== Homo sapiens PSIP1 (PC4 and SFRS1-interacting protein) (entries 1 to 279 of 1116) ==

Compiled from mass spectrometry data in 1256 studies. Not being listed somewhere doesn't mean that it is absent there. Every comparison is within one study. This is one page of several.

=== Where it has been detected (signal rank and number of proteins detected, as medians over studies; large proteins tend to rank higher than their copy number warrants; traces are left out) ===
* OV231 cells  #55 of 7200 (1 study)
* T2 cells  #57 of 4700 (1 study)
* iPSC-derived neural cells  #89 of 8300 (1 study)
* HEL92.1.7 cells  #81 of 5800 (1 study)
* diffuse intrinsic pontine glioma cells  #55 of 2600 (1 study)
* iPSC-derived retinal pigment epithelium  #95 of 7600 (1 study)
* embryoid bodies  #120 of 7200 (1 study)
* iPSC-derived neuronal cells  #120 of 7600 (1 study)
* embryonic stem cells  #140 of 7100 (6 studies, 55 to 540)
* HLE-B3 cells  #120 of 4600 (1 study)
* telencephalic organoids  #160 of 5900 (1 study)
* CD4+CCR6+ T cells  #160 of 5000 (1 study)
* HEL cells  #170 of 5500 (1 study)
* HK-2 cells (Homo sapiens with Severe acute respiratory syndrome coronavirus 2)  #160 of 4300 (1 study)
* NALM-6 cells  #220 of 8100 (1 study)
* pluripotent stem cell-derived neurons  #150 of 4100 (1 study)
* AC16 cells (Homo sapiens with Severe acute respiratory syndrome coronavirus 2)  #160 of 4400 (1 study)
* Merkel cell carcinoma xenograft tumor (Homo sapiens with Mus musculus)  #270 of 11000 (1 study)
* stem cell-derived cerebral organoids  #200 of 5600 (1 study)
* neurons  #200 of 5800 (1 study)
* PEO1 cells  #210 of 6300 (1 study)
* OV81.2 cells  #230 of 7200 (1 study)
* double-positive cells  #210 of 5800 (1 study)
* KBM-7 cells  #240 of 7500 (1 study)
* ventricular zone  #150 of 2600 (1 study)
* KCNR cells  #280 of 8700 (1 study)
* NCI-H660 cells  #300 of 9500 (1 study)
* WaGa cells (Homo sapiens with Merkel cell polyomavirus)  #200 of 4200 (1 study)
* induced pluripotent stem cells  #260 of 7000 (20 studies, middle half 200 to 370)
* cortical organoids  #220 of 4800 (5 studies, 160 to 450)
* glioma stem cells  #270 of 7000 (3 studies, 210 to 1000)
* UT-7 cells  #240 of 5900 (1 study)
* iPS cells  #190 of 3400 (5 studies, 130 to 460)
* iPSC-derived cardiac cells  #270 of 6800 (1 study)
* iPSC-derived neurons  #270 of 6800 (6 studies, 170 to 740)
* MOLT-4 cells  #250 of 5600 (2 studies, 230 to 260)
* SK-N-SH cells (Homo sapiens with Severe acute respiratory syndrome coronavirus 2)  #230 of 4600 (1 study)
* AMO-1 cells  #220 of 3900 (2 studies, 140 to 300)
* KM12L4a cells  #260 of 5600 (1 study)
* Flp-In T-REx 293 cells  #320 of 8300 (1 study)
* medulloblastoma  #310 of 7700 (2 studies, 240 to 380)
* KMS-34 cells  #240 of 4700 (1 study)
* T-ALL cells  #250 of 4800 (2 studies, 150 to 350)
* pericytes (Homo sapiens with Severe acute respiratory syndrome coronavirus 2)  #300 of 6500 (1 study)
* PeTa cells  #230 of 3700 (1 study)
* naive T cells  #280 of 5400 (1 study)
* Hs 578T cells  #290 of 5800 (1 study)
* MAST109 cells  #360 of 8700 (1 study)
* neural progenitor cells  #320 of 6500 (4 studies, 140 to 440)
* ovarian clear cell carcinoma cells  #310 of 6100 (1 study)
* osteosarcoma cells  #340 of 7100 (1 study)
* pericytes (Homo sapiens with Human immunodeficiency virus 1 with Severe acute respiratory syndrome coronavirus 2)  #340 of 6500 (1 study)
* proximal tubular epithelial cells  #340 of 6400 (1 study)
* PNT1A cells  #310 of 5300 (1 study)
* medulloblastoma tumor  #390 of 8300 (1 study)
* iPSC-derived cardioids  #300 of 4600 (1 study)
* acute myeloid leukemia cells  #290 of 4300 (1 study)
* HMC3 cells  #410 of 8100 (2 studies, 100 to 710)
* pancreatic neuroendocrine neoplasm  #380 of 7000 (1 study)
* cerebral organoids  #330 of 5400 (9 studies, middle half 290 to 380)
* 1BR3-hTERT cells  #390 of 7400 (1 study)
* OCI-Ly1 cells  #410 of 7900 (1 study)
* SH-SY5Y cells  #390 of 7100 (15 studies, middle half 330 to 730)
* NT2 cells  #370 of 6100 (2 studies, 97 to 640)
* pluripotent stem cells  #350 of 5600 (1 study)
* iPSC-derived cardiomyocyte differentiation culture  #310 of 4400 (1 study)
* SNU-C5 cells (Homo sapiens with Escherichia coli)  #460 of 9100 (1 study)
* MKL-1 cells (Homo sapiens with Merkel cell polyomavirus)  #300 of 3900 (1 study)
* 293T cells (Homo sapiens with Severe acute respiratory syndrome coronavirus 2)  #420 of 7600 (1 study)
* HMy2.C1R cells  #430 of 7700 (1 study)
* SF188 cells  #260 of 2800 (1 study)
* Ewing sarcoma xenograft tumors (Homo sapiens with Mus musculus)  #370 of 5600 (1 study)
* pancreatic cancer cells  #390 of 6300 (3 studies, 200 to 1400)
* glioblastoma stem cells  #270 of 2900 (2 studies, 240 to 300)
* patient-derived glioblastoma cells  #320 of 4100 (1 study)
* OVCAR-3 cells  #430 of 7300 (3 studies, 100 to 840)
* Mast97 cells  #470 of 8700 (1 study)
* SNU-C5 cells  #450 of 8000 (1 study)
* CHME3 cells  #310 of 3800 (1 study)
* SK-N-BE(2) cells (Homo sapiens with Human alphaherpesvirus 3)  #380 of 5600 (1 study)
* NB1 cells  #470 of 8300 (2 studies, 250 to 690)
* thymus  #280 of 3100 (1 study)
* mobilized peripheral blood CD34+ cells  #470 of 8300 (1 study)
* iPSC-derived midbrain progenitor cells  #420 of 6700 (1 study)
* regulatory T cells  #290 of 3100 (1 study)
* TIG-3 cells  #430 of 6700 (1 study)
* conventional CD4+ T cells  #290 of 3000 (1 study)
* C-28/I2 cells  #330 of 3800 (1 study)
* CD4+ T cells  #280 of 2700 (5 studies, 120 to 520)
* RC-K8 cells  #480 of 7800 (1 study)
* cortical neurons  #250 of 2200 (1 study)
* H9 embryonic stem cells  #370 of 4600 (1 study)
* iPSC-derived dopaminergic neurons  #520 of 8800 (1 study)
* cortical plate  #280 of 2600 (1 study)
* BT-20 cells  #500 of 8100 (1 study)
* LM2 cells  #500 of 7400 (1 study)
* SD-1 cells  #440 of 5700 (1 study)
* A2780 cells  #450 of 6100 (4 studies, 200 to 980)
* neural stem cell spheroids  #300 of 2600 (1 study)
* BT-549 cells  #450 of 5900 (4 studies, 110 to 1500)
* CD34+ hematopoietic stem/progenitor cells  #490 of 7000 (1 study)
* A549-ACE2 cells (Homo sapiens with Severe acute respiratory syndrome-related coronavirus)  #450 of 5700 (1 study)
* NB4 cells  #420 of 4900 (2 studies, 330 to 510)
* retina  #390 of 4100 (2 studies, 350 to 420)
* SKM-1 cells  #470 of 6000 (1 study)
* 2102Ep cells  #340 of 3200 (1 study)
* iPSC-derived cortical neurons  #450 of 5500 (2 studies, 390 to 520)
* VCaP cells  #480 of 6300 (2 studies, 450 to 520)
* HD-MB03 cells  #410 of 4300 (2 studies, 370 to 450)
* SEM cells  #560 of 8100 (1 study)
* A549 cells (Homo sapiens with Simian adenovirus Y25 with Severe acute respiratory syndrome coronavirus 2)  #500 of 6400 (1 study)
* midbrain organoids  #410 of 4400 (2 studies, 380 to 440)
* ACH-3P cells  #320 of 2600 (1 study)
* iPSC-derived podocytes  #370 of 3400 (1 study)
* HAP1 cells  #530 of 7000 (12 studies, middle half 410 to 850)
* TEX cells  #530 of 6800 (1 study)
* iPSC-derived astrocytes (Homo sapiens with JC polyomavirus)  #570 of 7600 (1 study)
* RS4;11 cells  #500 of 5800 (1 study)
* retinal pigment epithelium  #560 of 7100 (1 study)
* CD3+ T cells  #380 of 3100 (1 study)
* KG-1a cells  #520 of 6000 (1 study)
* BE(2)-C cells  #500 of 5400 (2 studies, 140 to 860)
* Panc 10.05 cells  #510 of 5500 (1 study)
* Ishikawa cells  #510 of 5400 (2 studies, 280 to 730)
* lymphoblastoid cells  #420 of 3600 (2 studies, 300 to 540)
* astrocytes (Homo sapiens with Human immunodeficiency virus 1 with Severe acute respiratory syndrome coronavirus 2)  #520 of 5600 (1 study)
* Huh7 xenograft tumor (Homo sapiens with Mus musculus)  #460 of 4400 (1 study)
* A375 cells  #520 of 5600 (16 studies, middle half 460 to 740)
* mammary xenograft tumor (Homo sapiens with Mus musculus)  #630 of 8100 (1 study)
* memory T cells  #520 of 5500 (1 study)
* prostate cancer cells  #590 of 7100 (3 studies, 420 to 740)
* LNCaP-abl cells  #310 of 1900 (1 study)
* tumor  #560 of 6200 (1 study)
* IMR-32 cells  #400 of 3200 (1 study)
* T-REx-293 cells  #600 of 7100 (2 studies, 450 to 740)
* 293T cells  #520 of 5400 (2 studies, 380 to 660)
* colon cancer cells  #570 of 6100 (1 study)
* naive pluripotent stem cells  #480 of 4300 (1 study)
* D283 Med cells  #720 of 9600 (1 study)
* brainstem organoids  #400 of 3000 (1 study)
* hESC-derived organoids  #620 of 7200 (1 study)
* cancer cell lines  #610 of 6900 (2 studies, 140 to 1100)
* HEK293T cells (Homo sapiens with Severe acute respiratory syndrome coronavirus 2)  #540 of 5200 (1 study)
* KG-1 cells  #580 of 6000 (1 study)
* LNCaP AI cells  #610 of 6700 (1 study)
* SK-N-BE(2) cells  #600 of 6600 (2 studies, 300 to 910)
* KM12 cells  #550 of 5500 (2 studies, 510 to 600)
* CD34+ bone marrow cells  #480 of 4100 (1 study)
* Huh7 cells (Homo sapiens with MERS coronavirus)  #620 of 6900 (1 study)
* gastric cancer cell lines  #660 of 7500 (1 study)
* ME-1 cells  #580 of 5800 (1 study)
* DKFZ-BT66 cells  #580 of 5700 (1 study)
* OCI cells  #410 of 2900 (1 study)
* pericytes  #630 of 6500 (1 study)
* induced neurons  #600 of 5900 (5 studies, 110 to 1200)
* MCF7-TR cells  #280 of 1300 (1 study)
* spleen  #440 of 3200 (1 study)
* BLM cells  #690 of 7700 (1 study)
* HSMM-C3 cells  #500 of 4100 (1 study)
* OCI-AML2 cells  #570 of 5200 (2 studies, 500 to 650)
* A549 cells (Homo sapiens with Human adenovirus C serotype 5)  #590 of 5600 (1 study)
* LUHMES cells  #540 of 4700 (2 studies, 470 to 620)
* BeWo b30 cells  #500 of 4000 (1 study)
* EOL-1 cells  #620 of 5900 (1 study)
* CD8+ CAR-T cells  #640 of 6400 (1 study)
* induced regulatory T cells  #480 of 3500 (1 study)
* MEL202 R625G-DEG cells  #730 of 7900 (1 study)
* cerebellum  #500 of 3700 (5 studies, 390 to 1700)
* AML cells  #620 of 5700 (3 studies, 520 to 680)
* MCF7 and T47D cells  #720 of 7400 (1 study)
* ALL-SIL cells  #480 of 3300 (1 study)
* SET-2 cells  #650 of 5900 (1 study)
* 22Rv1 cells  #600 of 5100 (9 studies, middle half 430 to 910)
* A549-hACE2 cells  #700 of 6700 (1 study)
* HEK293 Flp-In cells  #790 of 8400 (1 study)
* A549-hACE2 cells (Homo sapiens with Severe acute respiratory syndrome coronavirus 2)  #700 of 6700 (1 study)
* prefrontal cortex  #610 of 5100 (2 studies, 460 to 760)
* anterior lens capsule  #640 of 5500 (1 study)
* astrocytes (Homo sapiens with Severe acute respiratory syndrome coronavirus 2)  #650 of 5600 (1 study)
* A549-ACE2 cells (Homo sapiens with Severe acute respiratory syndrome coronavirus 2)  #660 of 5700 (3 studies, 420 to 850)
* SUIT-2.028 cells  #360 of 1700 (1 study)
* NBL-S cells  #540 of 3900 (1 study)
* aortic smooth muscle cells  #630 of 5300 (1 study)
* GP2d cells  #690 of 6200 (1 study)
* CD8+ T cells  #430 of 2400 (2 studies, 290 to 570)
* bone marrow plasma cells  #620 of 4900 (2 studies, 350 to 890)
* brain organoids (Homo sapiens with Oropouche virus)  #640 of 5200 (1 study)
* NT2-D1 cells  #620 of 4800 (1 study)
* ChiPS4 cells  #550 of 3900 (1 study)
* A549-ACE2 cells  #670 of 5700 (3 studies, 450 to 780)
* OVCAR-8 cells  #690 of 6000 (3 studies, 370 to 1100)
* GSC456 glioblastoma stem cells  #740 of 7000 (1 study)
* kidney organoids  #550 of 3800 (2 studies, 280 to 820)
* HEK293 cells  #650 of 5300 (50 studies, middle half 530 to 890)
* MDA-MB-435 cells  #400 of 2000 (1 study)
* frontal lobe  #490 of 3000 (1 study)
* BEAS-2B cells  #450 of 2500 (3 studies, 250 to 570)
* peripheral blood leukemia cells  #670 of 5600 (3 studies, 660 to 750)
* cerebellar cortex  #300 of 1100 (2 studies, 210 to 400)
* Jurkat cells  #640 of 5000 (18 studies, middle half 510 to 790)
* Expi293F cells  #530 of 3400 (1 study)
* K029A cells  #740 of 6600 (1 study)
* iPSC-derived myoblasts  #690 of 5700 (1 study)
* CD4+ CAR-T cells  #650 of 5100 (1 study)
* iPSC-derived astrocytes  #760 of 6800 (3 studies, 280 to 2300)
* Huh7 cells (Homo sapiens with Severe acute respiratory syndrome coronavirus 2)  #710 of 5900 (2 studies, 660 to 760)
* peripheral blood AML blasts  #690 of 5500 (1 study)
* SU.86.86 cells  #840 of 7900 (1 study)
* chorionic villus  #240 of 680 (1 study)
* ML-2 cells  #720 of 5800 (1 study)
* N/TERT-1 keratinocytes  #780 of 6900 (1 study)
* RH36 cells  #620 of 4300 (1 study)
* SW480 and SW620 cells  #570 of 3700 (1 study)
* UM-UC-3 cells  #610 of 4100 (2 studies, 490 to 730)
* iPSC-derived cardiomyocytes  #750 of 6100 (6 studies, 200 to 2600)
* SaOS-2 cells  #710 of 5400 (2 studies, 420 to 1000)
* medial ganglionic eminence  #270 of 760 (1 study)
* fibroblasts (Homo sapiens with Murine respirovirus)  #830 of 7300 (1 study)
* dentate gyrus  #680 of 4900 (1 study)
* MM6 cells  #750 of 5900 (1 study)
* differentiated SH-SY5Y cells  #350 of 1300 (1 study)
* CHLA-266 cells  #510 of 2700 (1 study)
* U937 cells  #710 of 5400 (6 studies, 180 to 940)
* tumor pericytes  #730 of 5600 (1 study)
* pleura  #730 of 5500 (1 study)
* trophectoderm-like cells  #910 of 8600 (1 study)
* HT-1080 cells  #700 of 5000 (5 studies, 360 to 1800)
* fibroblasts  #810 of 6800 (5 studies, 480 to 2500)
* RKO cells  #710 of 5200 (9 studies, middle half 460 to 850)
* pheochromocytoma cells  #600 of 3600 (1 study)
* PEER cells  #580 of 3400 (1 study)
* 1321N1 cells  #1000 of 11000 (1 study)
* peripheral blood mononuclear cells  #770 of 5900 (5 studies, 280 to 1300)
* neuroblastoma cells  #400 of 1600 (3 studies, 290 to 420)
* HSB-2 cells  #580 of 3300 (1 study)
* AC16 cells  #810 of 6500 (2 studies, 540 to 1100)
* HEK293T cells  #740 of 5400 (44 studies, middle half 400 to 990)
* umbilical cord blood  #470 of 2200 (1 study)
* ES-2 cells  #700 of 4800 (1 study)
* iPSC-derived neural stem cells  #390 of 1500 (1 study)
* inner foreskin  #240 of 580 (1 study)
* peripheral blood leukocytes  #650 of 4100 (1 study)
* A375R cells  #770 of 5600 (1 study)
* HBLAK cells  #510 of 2400 (1 study)
* fibroblasts (Homo sapiens with Human betaherpesvirus 5)  #850 of 6900 (1 study)
* NCI-H1568 cells  #880 of 7200 (1 study)
* U1 cells (Homo sapiens with Human immunodeficiency virus 1)  #840 of 6400 (1 study)
* Mono-Mac-6 cells  #810 of 6000 (1 study)
* iPSC-derived neural stem cells (Homo sapiens with Zika virus)  #410 of 1500 (1 study)
* Calu-3 cells (Homo sapiens with Severe acute respiratory syndrome coronavirus 2)  #910 of 7400 (4 studies, 400 to 1900)
* THP-1 cells  #730 of 4800 (17 studies, middle half 500 to 1200)
* CD8+ T cell clones  #560 of 2800 (1 study)
* RMG-1 cells  #530 of 2500 (1 study)
* Flp-In 293 cells  #930 of 7700 (1 study)
* iPSC-derived neural stem cells (Homo sapiens with Dengue virus)  #410 of 1500 (1 study)
* naive B cells  #610 of 3300 (2 studies, 580 to 640)
* cervical squamous cell carcinoma cells  #850 of 6300 (1 study)
* SeAx cells  #630 of 3500 (1 study)
* MEG-01 cells  #920 of 7300 (2 studies, 580 to 1300)
* MD55A3 cells  #940 of 7700 (1 study)
* lateral ganglionic eminence  #300 of 770 (1 study)
* outer foreskin  #260 of 600 (1 study)
* MM.1S cells  #820 of 5600 (8 studies, middle half 670 to 1700)
* KYSE-270 cells  #1000 of 8300 (1 study)
* Huh7 cells (Homo sapiens with SARS coronavirus)  #890 of 6500 (1 study)
* T cells  #690 of 3900 (6 studies, 380 to 1300)
* IGROV1 cells  #800 of 5200 (1 study)
* OCI-AML5 cells  #860 of 5900 (1 study)
* OCI-AML3 cells  #750 of 4300 (3 studies, 530 to 1500)
* hTERT RPE-1 cells  #960 of 7100 (3 studies, 650 to 1300)
* testis  #710 of 3900 (2 studies, 120 to 1300)
* mammary epithelial and breast cancer cell lines  #750 of 4300 (1 study)
* SK-N-BE(2)-C cells  #790 of 4700 (1 study)
* PL-21 cells  #870 of 5700 (1 study)
* leukemic stem/progenitor cells  #1000 of 7800 (1 study)
* Hep3B2.1-7 cells  #940 of 6600 (1 study)
* LS180 cells  #1200 of 11000 (1 study)
* SW480 cells  #930 of 6500 (9 studies, middle half 620 to 980)
* premotor cortex  #700 of 3700 (1 study)